# cbs Cystathionine beta-synthase in Xenopus tropicalis

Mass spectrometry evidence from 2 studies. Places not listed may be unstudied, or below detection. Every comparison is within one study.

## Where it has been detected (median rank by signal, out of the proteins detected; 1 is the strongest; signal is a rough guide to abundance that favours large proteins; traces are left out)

* toe tip with claw  rank 360 of 2100 (1 study)
* toe tip  rank 400 of 2300 (1 study)
* back skin  rank 450 of 2100 (1 study)

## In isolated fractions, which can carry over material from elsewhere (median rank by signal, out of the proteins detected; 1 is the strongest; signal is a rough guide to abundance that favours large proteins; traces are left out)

* skin, stratum corneum  rank 310 of 1200 (1 study)